## fusA, Elongation factor G, Bacillus subtilis

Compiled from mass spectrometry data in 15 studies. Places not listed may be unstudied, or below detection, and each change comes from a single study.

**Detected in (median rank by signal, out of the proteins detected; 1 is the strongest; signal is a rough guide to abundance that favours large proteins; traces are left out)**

• pellicle biofilm  #3 of 2500 (1 study)
• spores and germinating cells  #6 of 1500 (1 study)
• spores  #8 of 1500 (2 studies, 6 to 9)
• cultured cells  #8 of 1600 (9 studies, middle half 6 to 25)

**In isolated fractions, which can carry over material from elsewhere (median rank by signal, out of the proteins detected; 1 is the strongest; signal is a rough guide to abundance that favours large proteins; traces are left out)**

• cultured cells, soluble fraction  #6 of 1700 (1 study)
• cultured cells, cytosol  #14 of 930 (2 studies, 9 to 18)

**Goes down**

• 3% ethanol (60 min) vs untreated, in Bacillus subtilis PY79 wild-type cells: 1.5x (n=3)
• 3% ethanol (60 min) vs untreated, in stressosome deletion strain, in Bacillus subtilis PY79 cells with clean deletion of rsbRA-rsbS and all other stressosome components: 1.7x (n=3)
• 3% ethanol (60 min) vs untreated, in rsbRA/rsbS stop-codon strain, in Bacillus subtilis PY79 cells with stop codons in rsbRA and rsbS and deletion of other stressosome components: 1.7x (n=3)
• 60 min at 54 °C vs before heat shock, wild type, in Bacillus subtilis cultures grown in LB medium at 37 °C: 1.7x (n=3)
• transition phase vs late exponential phase, wild type, in Bacillus subtilis 168 cells grown in LB: 1.6x (n=4)
• transition phase vs late exponential phase, (p)ppGpp0 mutant, in Bacillus subtilis 168 cells grown in LB: 1.5x (n=4)